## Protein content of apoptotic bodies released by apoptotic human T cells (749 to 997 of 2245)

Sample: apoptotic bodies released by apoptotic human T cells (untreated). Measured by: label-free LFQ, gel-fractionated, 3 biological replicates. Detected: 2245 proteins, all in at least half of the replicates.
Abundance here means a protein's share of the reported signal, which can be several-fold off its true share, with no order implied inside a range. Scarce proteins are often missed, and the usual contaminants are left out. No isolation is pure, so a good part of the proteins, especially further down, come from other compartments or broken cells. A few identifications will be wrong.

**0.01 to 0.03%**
gene name,accession,protein name,known location
ABCB7,O75027,"Iron-sulfur clusters transporter ABCB7, mitochondrial",mitochondrion
ABCC1,P33527,Multidrug resistance-associated protein 1,cell membrane and basolateral cell membrane
ACAA1,P09110,"3-ketoacyl-CoA thiolase, peroxisomal",peroxisome
ACOT13,Q9NPJ3,Acyl-coenzyme A thioesterase 13,cytoplasm and cytosol
ACSL4,O60488,Long-chain-fatty-acid--CoA ligase 4,mitochondrion and peroxisome
ADRM1,Q16186,Proteasomal ubiquitin receptor ADRM1,cytoplasm and nucleus
ADSS2,P30520,Adenylosuccinate synthetase isozyme 2,cytoplasm and mitochondrion
AGL,P35573,Glycogen debranching enzyme,cytoplasm
AIMP1,Q12904,Aminoacyl tRNA synthase complex-interacting multifunctional protein 1,nucleus and cytoplasm
AK3,Q9UIJ7,"GTP:AMP phosphotransferase AK3, mitochondrial",mitochondrion
ALDH9A1,P49189,4-trimethylaminobutyraldehyde dehydrogenase,cytoplasm and cytosol
ANXA1,P04083,Annexin A1,nucleus and cytoplasm
AP2B1,P63010,AP-2 complex subunit beta,cell membrane and membrane
APEH,P13798,Acylamino-acid-releasing enzyme,cytoplasm
APMAP,Q9HDC9,Adipocyte plasma membrane-associated protein,membrane
ARCN1,P48444,Coatomer subunit delta,cytoplasm and Golgi
ARF6,P62330,ADP-ribosylation factor 6,cytoplasm and cytosol
ASF1A,Q9Y294,Histone chaperone ASF1A,nucleus and chromosome
ATP5MK,Q96IX5,"ATP synthase F(0) complex subunit k, mitochondrial",mitochondrion
ATP6V1A,P38606,V-type proton ATPase catalytic subunit A,cytoplasm and cytosol
ATP6V1E1,P36543,V-type proton ATPase subunit E 1,apical cell membrane and cytoplasmic vesicle
ATP6V1G1,O75348,V-type proton ATPase subunit G 1,apical cell membrane
ATXN2L,Q8WWM7,Ataxin-2-like protein,membrane and cytoplasm
BID,P55957,BH3-interacting domain death agonist,cytoplasm and mitochondrion
BRI3BP,Q8WY22,BRI3-binding protein,mitochondrion
BZW2,Q9Y6E2,eIF5-mimic protein 1,cytoplasm
CAB39,Q9Y376,Calcium-binding protein 39,cytoplasm
CAPN1,P07384,Calpain-1 catalytic subunit,cytoplasm and cell membrane
CARS1,P49589,"Cysteine--tRNA ligase, cytoplasmic",cytoplasm
CD59,P13987,CD59 glycoprotein,cell membrane and secreted
CD82,P27701,CD82 antigen,cell membrane and cytoplasmic vesicle
CDK6,Q00534,Cyclin-dependent kinase 6,cytoplasm and nucleus
CHORDC1,Q9UHD1,Cysteine and histidine-rich domain-containing protein 1,
CIRBP,Q14011,Cold-inducible RNA-binding protein,nucleus and nucleoplasm
CISD1,Q9NZ45,CDGSH iron-sulfur domain-containing protein 1,mitochondrion
CKAP5,Q14008,Cytoskeleton-associated protein 5,cytoplasm and cytoskeleton
CLN6,Q9NWW5,Ceroid-lipofuscinosis neuronal protein 6,endoplasmic reticulum
CLPP,Q16740,"ATP-dependent Clp protease proteolytic subunit, mitochondrial",mitochondrion
CNPY2,Q9Y2B0,Protein canopy homolog 2,endoplasmic reticulum
COPG1,Q9Y678,Coatomer subunit gamma-1,cytoplasm and Golgi
COPS3,Q9UNS2,COP9 signalosome complex subunit 3,cytoplasm and nucleus
COPS8,Q99627,COP9 signalosome complex subunit 8,cytoplasm and nucleus
CYFIP2,Q96F07,Cytoplasmic FMR1-interacting protein 2,cytoplasm and nucleus
DAD1,P61803,Dolichyl-diphosphooligosaccharide--protein glycosyltransferase subunit DAD1,endoplasmic reticulum
DCTN1,Q14203,Dynactin subunit 1,cytoplasm and cytoskeleton
DCTN2,Q13561,Dynactin subunit 2,cytoplasm and cytoskeleton
DCTN3,O75935,Dynactin subunit 3,cytoplasm and cytoskeleton
DDAH2,O95865,Putative hydrolase DDAH2,cytoplasm and mitochondrion
DDX21,Q9NR30,Nucleolar RNA helicase 2,nucleus and nucleolus
DDX3X/DDX3Y,O00571,ATP-dependent RNA helicase DDX3X,cell membrane and nucleus
DHCR7,Q9UBM7,7-dehydrocholesterol reductase,endoplasmic reticulum
DNAJC19,Q96DA6,Mitochondrial import inner membrane translocase subunit TIM14,mitochondrion
DNAJC2,Q99543,DnaJ homolog subfamily C member 2,nucleus and cytoplasm
DNAJC8,O75937,DnaJ homolog subfamily C member 8,nucleus
DNM2,P50570,Dynamin-2,cytoplasm and cytoskeleton
DNPH1,O43598,5-hydroxymethyl-dUMP N-hydrolase,cytoplasm and nucleus
DOCK2,Q92608,Dedicator of cytokinesis protein 2,endomembrane system and cytoplasm
DPM3,Q9P2X0,Dolichol-phosphate mannosyltransferase subunit 3,endoplasmic reticulum
DPP3,Q9NY33,Dipeptidyl peptidase 3,cytoplasm and cytosol
DTYMK,P23919,Thymidylate kinase,
ECHS1,P30084,"Enoyl-CoA hydratase, mitochondrial",mitochondrion
EIF1,P41567,Eukaryotic translation initiation factor 1,cytoplasm
EIF2B2,P49770,Translation initiation factor eIF2B subunit beta,cytoplasm and cytosol
EIF2S2,P20042,Eukaryotic translation initiation factor 2 subunit 2,cytoplasm and cytosol
EIF3D,O15371,Eukaryotic translation initiation factor 3 subunit D,cytoplasm
EIF4A3,P38919,Eukaryotic initiation factor 4A-III,nucleus and cytoplasm
EIF4G2,P78344,Eukaryotic translation initiation factor 4 gamma 2,
EIF5,P55010,Eukaryotic translation initiation factor 5,cytoplasm
EIF5B,O60841,Eukaryotic translation initiation factor 5B,cytoplasm
ELMO1,Q92556,Engulfment and cell motility protein 1,cytoplasm and cell membrane
ETF1,P62495,Eukaryotic peptide chain release factor subunit 1,cytoplasm
FARSA,Q9Y285,Phenylalanine--tRNA ligase alpha subunit,cytoplasm
FEN1,P39748,Flap endonuclease 1,nucleus and nucleolus
FERMT3,Q86UX7,Fermitin family homolog 3,cell projection and podosome
FMNL1,O95466,Formin-like protein 1,cytoplasm and cell membrane
FUBP1,Q96AE4,Far upstream element-binding protein 1,nucleus
GABARAP,O95166,Gamma-aminobutyric acid receptor-associated protein,cytoplasmic vesicle and autophagosome membrane
GABARAPL2,P60520,Gamma-aminobutyric acid receptor-associated protein-like 2,cytoplasmic vesicle and autophagosome
GBE1,Q04446,"1,4-alpha-glucan-branching enzyme",
GGH,Q92820,Gamma-glutamyl hydrolase,secreted and extracellular space
GIT1,Q9Y2X7,ARF GTPase-activating protein GIT1,cytoplasm and synapse
GLIPR2,Q9H4G4,Golgi-associated plant pathogenesis-related protein 1,Golgi
GLS,O94925,"Glutaminase kidney isoform, mitochondrial",mitochondrion and cytoplasm
GLUD1/GLUD2,P00367,"Glutamate dehydrogenase 1, mitochondrial",mitochondrion and endoplasmic reticulum
GNA13,Q14344,Guanine nucleotide-binding protein subunit alpha-13,cell membrane and melanosome
GNAI3,P08754,Guanine nucleotide-binding protein G(i) subunit alpha-3,cytoplasm and cell membrane
GOT1,P17174,"Aspartate aminotransferase, cytoplasmic",cytoplasm
GRHPR,Q9UBQ7,Glyoxylate reductase/hydroxypyruvate reductase,
GSR,P00390,"Glutathione reductase, mitochondrial",mitochondrion and cytoplasm
GSTM1,P09488,Glutathione S-transferase Mu 1,cytoplasm
GSTM3,P21266,Glutathione S-transferase Mu 3,cytoplasm
GYPC,P04921,Glycophorin-C,cell membrane
H2AC1/H2AX,Q96QV6,Histone H2A type 1-A,nucleus and chromosome
HADHA,P40939,"Trifunctional enzyme subunit alpha, mitochondrial",mitochondrion
HAGH,Q16775,"Hydroxyacylglutathione hydrolase, mitochondrial",mitochondrion and cytoplasm
HINT2,Q9BX68,Adenosine 5'-monophosphoramidase HINT2,mitochondrion
HLA-C,P10321,"HLA class I histocompatibility antigen, C alpha chain",cell membrane and endoplasmic reticulum
HMGA1,P17096,High mobility group protein HMG-I/HMG-Y,nucleus and chromosome
HSPA4L,O95757,Heat shock 70 kDa protein 4L,cytoplasm and nucleus
HUWE1,Q7Z6Z7,E3 ubiquitin-protein ligase HUWE1,cytoplasm and nucleus
IARS2,Q9NSE4,"Isoleucine--tRNA ligase, mitochondrial",mitochondrion
IDH3B,O43837,"Isocitrate dehydrogenase [NAD] subunit beta, mitochondrial",mitochondrion
IDI1,Q13907,Isopentenyl-diphosphate Delta-isomerase 1,peroxisome
ILF3,Q12906,Interleukin enhancer-binding factor 3,nucleus and nucleolus
IMPA1,P29218,Inositol monophosphatase 1,cytoplasm
IPO4,Q8TEX9,Importin-4,cytoplasm and nucleus
IPO7,O95373,Importin-7,cytoplasm and nucleus
LIN7C,Q9NUP9,Protein lin-7 homolog C,cell membrane and basolateral cell membrane
LNPEP,Q9UIQ6,Leucyl-cystinyl aminopeptidase,cell membrane and secreted
LSM12,Q3MHD2,Protein LSM12,cytoplasm
LSM3,P62310,U6 snRNA-associated Sm-like protein LSm3,nucleus
LYRM7,Q5U5X0,Complex III assembly factor LYRM7,mitochondrion
M6PR,P20645,Cation-dependent mannose-6-phosphate receptor,lysosome
MAD2L1,Q13257,Mitotic spindle assembly checkpoint protein MAD2A,nucleus and chromosome
MANF,P55145,Mesencephalic astrocyte-derived neurotrophic factor,secreted and endoplasmic reticulum
MAP2K2,P36507,Dual specificity mitogen-activated protein kinase kinase 2,cytoplasm and membrane
MATR3,P43243,Matrin-3,nucleus
MCM2,P49736,DNA replication licensing factor MCM2,nucleus and chromosome
MCM4,P33991,DNA replication licensing factor MCM4,nucleus and chromosome
MCM7,P33993,DNA replication licensing factor MCM7,nucleus and chromosome
MFGE8,Q08431,Lactadherin,membrane and secreted
MIX23,Q4VC31,Protein MIX23,
MMGT1,Q8N4V1,ER membrane protein complex subunit 5,endoplasmic reticulum and Golgi
MRPS34,P82930,Small ribosomal subunit protein mS34,mitochondrion
MT-CO3,P00414,Cytochrome c oxidase subunit 3,mitochondrion
MTCH2,Q9Y6C9,Mitochondrial carrier homolog 2,mitochondrion
MTHFD2,P13995,"Bifunctional methylenetetrahydrofolate dehydrogenase/cyclohydrolase, mitochondrial",mitochondrion
MTX1,Q13505,Metaxin-1,membrane and mitochondrion
MYDGF,Q969H8,Myeloid-derived growth factor,secreted and endoplasmic reticulum
MYH10,P35580,Myosin-10,cell projection and lamellipodium
MYL3/MYL1,P08590,Myosin light chain 3,
NANS,Q9NR45,N-acetylneuraminate-9-phosphate synthase,
NCAPG,Q9BPX3,Condensin complex subunit 3,nucleus and cytoplasm
NDUFA13,Q9P0J0,NADH dehydrogenase [ubiquinone] 1 alpha subcomplex subunit 13,mitochondrion and nucleus
NDUFA8,P51970,NADH dehydrogenase [ubiquinone] 1 alpha subcomplex subunit 8,mitochondrion
NDUFAF2,Q8N183,NADH dehydrogenase [ubiquinone] 1 alpha subcomplex assembly factor 2,mitochondrion
NDUFB4,O95168,NADH dehydrogenase [ubiquinone] 1 beta subcomplex subunit 4,mitochondrion
NDUFC2/NDUFC2-KCTD14,O95298,NADH dehydrogenase [ubiquinone] 1 subunit C2,mitochondrion
NIPSNAP1,Q9BPW8,Protein NipSnap homolog 1,mitochondrion
NIT2,Q9NQR4,Omega-amidase NIT2,cytoplasm
NNT,Q13423,"NAD(P) transhydrogenase, mitochondrial",mitochondrion
NOLC1,Q14978,Nucleolar and coiled-body phosphoprotein 1,nucleus and nucleolus
NOMO2/NOMO3,Q5JPE7,BOS complex subunit NOMO2,endoplasmic reticulum
NUCKS1,Q9H1E3,Nuclear ubiquitous casein and cyclin-dependent kinase substrate 1,nucleus and chromosome
NUDCD2,Q8WVJ2,NudC domain-containing protein 2,chromosome and centromere
NUDT1,P36639,Oxidized purine nucleoside triphosphate hydrolase,cytoplasm and cytosol
NUDT21,O43809,Cleavage and polyadenylation specificity factor subunit 5,nucleus and cytoplasm
NUP210,Q8TEM1,Nuclear pore membrane glycoprotein 210,nucleus and nuclear pore complex
PAK2,Q13177,Serine/threonine-protein kinase PAK 2,cytoplasm and nucleus
PAM16,Q9Y3D7,Mitochondrial import inner membrane translocase subunit TIM16,mitochondrion
PBK,Q96KB5,Lymphokine-activated killer T-cell-originated protein kinase,
PDAP1,Q13442,28 kDa heat- and acid-stable phosphoprotein,
PDCD6,O75340,Programmed cell death protein 6,endoplasmic reticulum and cytoplasmic vesicle
PECAM1,P16284,Platelet endothelial cell adhesion molecule,cell membrane and membrane raft
PFDN4,Q9NQP4,Prefoldin subunit 4,nucleus and cytoplasm
PGLS,O95336,6-phosphogluconolactonase,cytoplasm
PGM1,P36871,Phosphoglucomutase-1,cytoplasm
PGRMC1,O00264,Membrane-associated progesterone receptor component 1,microsome membrane and smooth endoplasmic reticulum membrane
PIN4,Q9Y237,Peptidyl-prolyl cis-trans isomerase NIMA-interacting 4,nucleus and nucleolus
PITPNB,P48739,Phosphatidylinositol transfer protein beta isoform,Golgi and endoplasmic reticulum
PLIN3,O60664,Perilipin-3,lipid droplet and endosome membrane
PLPBP,O94903,Pyridoxal phosphate homeostasis protein,
PPP1R7,Q15435,Protein phosphatase 1 regulatory subunit 7,nucleus
PPT1,P50897,Palmitoyl-protein thioesterase 1,lysosome and secreted
PRCP,P42785,Lysosomal Pro-X carboxypeptidase,lysosome
PRKAR1A,P10644,cAMP-dependent protein kinase type I-alpha regulatory subunit,cell membrane
PRMT1,Q99873,Protein arginine N-methyltransferase 1,nucleus and nucleoplasm
PRXL2A,Q9BRX8,Peroxiredoxin-like 2A,cytoplasm and secreted
PSAP,P07602,Prosaposin,lysosome and secreted
PSMC1,P62191,26S proteasome regulatory subunit 4,cytoplasm and nucleus
PSMC4,P43686,26S proteasome regulatory subunit 6B,cytoplasm and nucleus
PSMC6,P62333,26S proteasome regulatory subunit 10B,cytoplasm and nucleus
PSMD10,O75832,26S proteasome non-ATPase regulatory subunit 10,cytoplasm and nucleus
PSMD14,O00487,26S proteasome non-ATPase regulatory subunit 14,
PSMD4,P55036,26S proteasome non-ATPase regulatory subunit 4,
PSMD9,O00233,26S proteasome non-ATPase regulatory subunit 9,
PSPH,P78330,Phosphoserine phosphatase,cytoplasm and cytosol
PYCR2,Q96C36,Pyrroline-5-carboxylate reductase 2,cytoplasm and mitochondrion
QDPR,P09417,Dihydropteridine reductase,
RAB2A,P61019,Ras-related protein Rab-2A,endoplasmic reticulum and melanosome
RAB35,Q15286,Ras-related protein Rab-35,cell membrane and membrane
RAB39A,Q14964,Ras-related protein Rab-39A,cell membrane and cytoplasmic vesicle
RAB5B,P61020,Ras-related protein Rab-5B,cell membrane and early endosome membrane
RAP1GDS1,P52306,Rap1 GTPase-GDP dissociation stimulator 1,cytoplasm and cytosol
RAP2B,P61225,Ras-related protein Rap-2b,recycling endosome membrane
RDX,P35241,Radixin,cell membrane and cytoplasm
RFC4,P35249,Replication factor C subunit 4,nucleus
RNH1,P13489,Ribonuclease inhibitor,cytoplasm and nucleus
RP2,O75695,Protein XRP2,cell membrane and cell projection
RPA3,P35244,Replication protein A 14 kDa subunit,nucleus
RPIA,P49247,Ribose-5-phosphate isomerase,
RTCB,Q9Y3I0,RNA-splicing ligase RtcB homolog,nucleus and cytoplasm
RTN3,O95197,Reticulon-3,endoplasmic reticulum and Golgi
RUVBL1,Q9Y265,RuvB-like 1,nucleus and nucleoplasm
SAR1A,Q9NR31,Small COPII coat GTPase SAR1A,endoplasmic reticulum and Golgi
SARNP,P82979,SAP domain-containing ribonucleoprotein,nucleus
SARS1,P49591,"Serine--tRNA ligase, cytoplasmic",cytoplasm and nucleus
SCCPDH,Q8NBX0,Saccharopine dehydrogenase-like oxidoreductase,
SDHB,P21912,"Succinate dehydrogenase [ubiquinone] iron-sulfur subunit, mitochondrial",mitochondrion
SEC23B,Q15437,Protein transport protein Sec23B,cytoplasmic vesicle and copii-coated vesicle membrane
SEC31A,O94979,Protein transport protein Sec31A,cytoplasm and cytoplasmic vesicle
SF3B1,O75533,Splicing factor 3B subunit 1,nucleus
SF3B3,Q15393,Splicing factor 3B subunit 3,nucleus
SFPQ,P23246,"Splicing factor, proline- and glutamine-rich",nucleus and cytoplasm
SGTA,O43765,Small glutamine-rich tetratricopeptide repeat-containing protein alpha,cytoplasm and nucleus
SLC25A1,P53007,"Tricarboxylate transport protein, mitochondrial",mitochondrion
SLC29A1,Q99808,Equilibrative nucleoside transporter 1,basolateral cell membrane and apical cell membrane
SLC2A1,P11166,"Solute carrier family 2, facilitated glucose transporter member 1",cell membrane and melanosome
SLC35A4,L0R6Q1,SLC35A4 upstream open reading frame protein,mitochondrion
SLC4A7,Q9Y6M7,Sodium bicarbonate cotransporter 3,basolateral cell membrane and apical cell membrane
SNX3,O60493,Sorting nexin-3,early endosome and cytoplasmic vesicle
SRSF1,Q07955,Serine/arginine-rich splicing factor 1,cytoplasm and nucleus
SRSF9,Q13242,Serine/arginine-rich splicing factor 9,nucleus
STT3A,P46977,Dolichyl-diphosphooligosaccharide--protein glycosyltransferase subunit STT3A,endoplasmic reticulum
STX4,Q12846,Syntaxin-4,cell membrane and cell projection
SUMO1,P63165,Small ubiquitin-related modifier 1,nucleus and cytoplasm
SURF4,O15260,Surfeit locus protein 4,endoplasmic reticulum and Golgi
TECR,Q9NZ01,Very-long-chain enoyl-CoA reductase,endoplasmic reticulum
TFG,Q92734,Protein TFG,endoplasmic reticulum
TIMM17B,O60830,Mitochondrial import inner membrane translocase subunit Tim17-B,mitochondrion
TIMM44,O43615,Mitochondrial import inner membrane translocase subunit TIM44,mitochondrion
TIMM50,Q3ZCQ8,Mitochondrial import inner membrane translocase subunit TIM50,mitochondrion and nucleus
TIPRL,O75663,TIP41-like protein,cytoplasm
TM9SF2,Q99805,Transmembrane 9 superfamily member 2,endosome membrane and Golgi
TMCO1,Q9UM00,Calcium load-activated calcium channel,endoplasmic reticulum and Golgi
TMED2,Q15363,Transmembrane emp24 domain-containing protein 2,cytoplasmic vesicle membrane and cytoplasmic vesicle
TMED4,Q7Z7H5,Transmembrane emp24 domain-containing protein 4,endoplasmic reticulum
TMEM205,Q6UW68,Transmembrane protein 205,membrane
TMEM33,P57088,Transmembrane protein 33,endoplasmic reticulum and melanosome
TMEM97,Q5BJF2,Sigma intracellular receptor 2,rough endoplasmic reticulum membrane and nucleus
TMSB4X,P62328,Thymosin beta-4,cytoplasm and cytoskeleton
TOMM20,Q15388,Mitochondrial import receptor subunit TOM20 homolog,mitochondrion
TPD52L2,O43399,Tumor protein D54,
TRIM28,Q13263,Transcription intermediary factor 1-beta,nucleus
TSPAN7,P41732,Tetraspanin-7,membrane
TTC1,Q99614,Tetratricopeptide repeat protein 1,
TXNDC12,O95881,Thioredoxin domain-containing protein 12,endoplasmic reticulum
TXNRD1,Q16881,"Thioredoxin reductase 1, cytoplasmic",cytoplasm and nucleus
UBE2V1,Q13404,Ubiquitin-conjugating enzyme E2 variant 1,nucleus
UBR4,Q5T4S7,E3 ubiquitin-protein ligase UBR4,cytoplasm and cytoskeleton
UBXN1,Q04323,UBX domain-containing protein 1,cytoplasm
UCHL3,P15374,Ubiquitin carboxyl-terminal hydrolase isozyme L3,cytoplasm
UFC1,Q9Y3C8,Ubiquitin-fold modifier-conjugating enzyme 1,
UQCRB,P14927,Cytochrome b-c1 complex subunit 7,mitochondrion
VTA1,Q9NP79,Vacuolar protein sorting-associated protein VTA1 homolog,cytoplasm and endosome membrane
WDR77,Q9BQA1,Methylosome protein WDR77,nucleus and cytoplasm
XPNPEP1,Q9NQW7,Xaa-Pro aminopeptidase 1,cytoplasm and cytosol
YARS1,P54577,"Tyrosine--tRNA ligase, cytoplasmic",cytoplasm and nucleus
ZAP70,P43403,Tyrosine-protein kinase ZAP-70,cytoplasm and cell membrane